Dipeptidyl peptidase 1 (CTSC) in Bos taurus

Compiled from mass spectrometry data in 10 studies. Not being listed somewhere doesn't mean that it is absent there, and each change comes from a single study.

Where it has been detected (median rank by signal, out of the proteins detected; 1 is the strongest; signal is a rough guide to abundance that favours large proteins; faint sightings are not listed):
- rumen wall; no. 88 of 560 (1 study)
- liver; no. 170 of 720 (1 study)
- blood serum; no. 180 of 400 (1 study)
- rumen epithelium; no. 1100 of 3000 (1 study)
- myoblasts; no. 1600 of 4800 (1 study)
- corpus luteum; no. 990 of 1700 (1 study)
- testis; no. 1900 of 4400 (1 study)
- blastocyst; no. 1500 of 2300 (1 study)
- granulosa cells; no. 2400 of 4100 (1 study)
- anterior pituitary; no. 2500 of 3800 (1 study)

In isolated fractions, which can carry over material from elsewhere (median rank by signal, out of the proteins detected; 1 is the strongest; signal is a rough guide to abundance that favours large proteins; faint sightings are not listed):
- fetal bovine serum, small extracellular vesicles; no. 210 of 800 (1 study)

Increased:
- estrous cycle day >18 vs day 13-17 (regression) — corpus luteum of German Fleckvieh dairy cows — 3.4× (n=8)
- conventional differentiation medium vs undifferentiated myoblasts in myoblast medium — primary bovine myoblast lines derived from skeletal muscle and expanded in culture — 1.6× (n=2)

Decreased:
- heat inactivation after EV depletion vs heat inactivation before EV depletion — small extracellular vesicles isolated by ultracentrifugation from foetal bovine serum — 1.7× (n=3)